**Lipids of brown adipose tissue from sedentary adult female F344 rats**

Brown adipose tissue was collected from adult female Fischer 344 rats that served as sedentary controls in an endurance training study, and its lipids were profiled by reversed-phase LC-MS in positive ion mode. The controls were placed on a stationary treadmill for 15 minutes a day, five days a week, for eight weeks, matching the schedule of rats that ran on it. Brown fat stores triacylglycerol in many small droplets and burns fatty acids to produce heat.

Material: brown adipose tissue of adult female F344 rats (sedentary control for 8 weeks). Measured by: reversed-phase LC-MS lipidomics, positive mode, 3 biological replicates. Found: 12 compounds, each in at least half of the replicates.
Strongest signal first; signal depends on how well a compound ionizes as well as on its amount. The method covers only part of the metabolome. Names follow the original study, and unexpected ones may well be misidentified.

1. TG 50:2
2. TG 16:0_16:0_18:1
3. TG 16:0_16:1_18:1 or TG 14:0_18:1_18:1
4. TG 48:1
5. TG 14:0_16:0_18:2 or TG 14:0_16:1_18:1
6. TG 58:3
7. PC O-30:0
8. PC O-40:4
9. PC O-36:1
10. TG 53:1
11. PC 42:6
12. PE O-34:1

Triacylglycerols built mainly from palmitate and oleate, such as TG 50:2 and TG 16:0_16:0_18:1, lead the list, as expected for a lipid-storing tissue. Ether-linked phosphatidylcholines and an ether-linked phosphatidylethanolamine, membrane lipids, appear far lower.